Gallus gallus SWAP70 (Switch-associated protein 70)

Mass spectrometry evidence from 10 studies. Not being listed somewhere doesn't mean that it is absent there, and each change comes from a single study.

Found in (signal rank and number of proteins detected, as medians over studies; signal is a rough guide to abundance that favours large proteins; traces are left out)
• DT40 cells	#520 of 5100 (2 studies, 490 to 550)
• bursa of Fabricius (Gallus gallus with Reticuloendotheliosis virus)	#890 of 5600 (1 study)
• DF-1 cells	#670 of 2800 (1 study)
• DF-1 cells (Gallus gallus with Infectious bursal disease virus)	#710 of 2900 (1 study)
• brain	#1500 of 6300 (1 study)
• embryonic fibroblasts	#990 of 2300 (1 study)
• chondrogenic micromass culture	#2200 of 5900 (1 study)
• liver	#3300 of 5300 (1 study)
• midbrain	#3500 of 5800 (1 study)

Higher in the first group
• day 15 vs day 1 of chondrogenic culture, in chondrogenic micromass cultures from chicken embryonic limb bud chondroprogenitor cells: 2.7-fold (n=3)
• day 6 vs day 1 of chondrogenic culture, in chondrogenic micromass cultures from chicken embryonic limb bud chondroprogenitor cells: 2.3-fold (n=3)

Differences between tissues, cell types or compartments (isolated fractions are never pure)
• migrasomes (trypsin) vs cell body, in Gallus gallus embryo cells: 1.5-fold lower (n=2)